# Triacylglycerols in human BT-549 breast cancer cells (non-targeting siRNA, vehicle)

Triacylglycerols were measured by reversed-phase LC-MS with ammonium adducts in BT-549 triple-negative breast cancer cells. These cells carried a non-targeting siRNA and received methanol vehicle for 8 hours, as the baseline in a study of how alpha-eleostearic acid is stored in neutral lipids during ferroptosis.

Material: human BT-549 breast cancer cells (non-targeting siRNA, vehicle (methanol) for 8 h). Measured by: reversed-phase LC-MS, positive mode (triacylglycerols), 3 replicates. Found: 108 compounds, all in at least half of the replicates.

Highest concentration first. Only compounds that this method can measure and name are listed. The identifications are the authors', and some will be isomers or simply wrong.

| Rank | Molecule |
| --- | --- |
| 1 | TG 52:2 |
| 2 | TG 54:3 |
| 3 | TG 52:3 |
| 4 | TG 54:2 |
| 5 | TG 50:2 |
| 6 | TG 50:1 |
| 7 | TG 52:1 |
| 8 | TG 54:4 |
| 9 | TG 56:7 |
| 10 | TG 56:3 |
| 11 | TG 56:5 |
| 12 | TG 56:6 |
| 13 | TG 56:4 |
| 14 | TG 52:4 |
| 15 | TG 54:5 |
| 16 | TG 50:3 |
| 17 | TG 48:1 |
| 18 | TG 58:7 |
| 19 | TG 58:8 |
| 20 | TG 58:6 |
| 21 | TG 54:6 |
| 22 | TG 58:5 |
| 23 | TG 56:8 |
| 24 | TG 56:2 |
| 25 | TG 52:5 |
| 26 | TG 60:8 |
| 27 | TG 58:4 |
| 28 | TG 54:7 |
| 29 | TG 54:1 |
| 30 | TG 58:3 |
| 31 | TG 48:0 |
| 32 | TG 58:9 |
| 33 | TG 50:0 |
| 34 | TG 60:3 |
| 35 | TG 50:4 |
| 36 | TG 60:7 |
| 37 | TG 58:2 |
| 38 | TG 60:2 |
| 39 | TG 60:6 |
| 40 | TG 60:9 |
| 41 | TG 62:3 |
| 42 | TG 60:10 |
| 43 | TG 46:0 |
| 44 | TG 60:5 |
| 45 | TG 60:11 |
| 46 | TG 52:6 |
| 47 | TG 62:7 |
| 48 | TG 62:8 |
| 49 | TG 60:4 |
| 50 | TG 50:6;O2 |
| 51 | TG 62:11 |
| 52 | TG 52:0 |
| 53 | TG 56:1 |
| 54 | TG 62:12 |
| 55 | TG 58:1 |
| 56 | TG 62:4 |
| 57 | TG 62:9 |
| 58 | TG 54:0 |
| 59 | TG 62:2 |
| 60 | TG 58:10 |
| 61 | TG 62:6 |
| 62 | TG 62:10 |
| 63 | TG 62:5 |
| 64 | TG 56:9 |
| 65 | TG 50:5 |
| 66 | TG 44:0 |
| 67 | TG 62:13 |
| 68 | TG 60:1 |
| 69 | TG 54:8 |
| 70 | TG 52:7 |
| 71 | TG 60:12 |
| 72 | TG 58:11 |
| 73 | TG 54:10;O2 |
| 74 | TG 56:10 |
| 75 | TG 50:6 |
| 76 | TG 42:0 |
| 77 | TG 60:13 |
| 78 | TG 54:9 |
| 79 | TG 56:0 |
| 80 | TG 54:11;O2 |
| 81 | TG 62:14 |
| 82 | TG 50:4;O4 |
| 83 | TG 58:0 |
| 84 | TG 58:12 |
| 85 | TG 52:9;O |
| 86 | TG 52:8 |
| 87 | TG 64:15 |
| 88 | TG 54:10;O |
| 89 | TG 54:8;O |
| 90 | TG 52:7;O4 |
| 91 | TG 50:7 |
| 92 | TG 50:5;O4 |
| 93 | TG 54:10 |
| 94 | TG 54:11 |
| 95 | TG 50:4;O3 |
| 96 | TG 52:9 |
| 97 | TG 50:10;O4 |
| 98 | TG 54:12 |
| 99 | TG 50:6;O4 |
| 100 | TG 56:12 |
| 101 | TG 50:2;O2 |
| 102 | TG 56:11 |
| 103 | TG 58:13 |
| 104 | TG 60:14 |
| 105 | TG 62:15 |
| 106 | TG 56:8;O |
| 107 | TG 60:15 |
| 108 | TG 50:3;O2 |

TG 52:2, TG 54:3 and TG 52:3 lead, composition sums typical of triacylglycerols built from palmitate, stearate, oleate and linoleate. Very long, highly unsaturated species such as TG 58:8 and TG 60:8 are present at lower levels, and oxygenated TAGs are minor.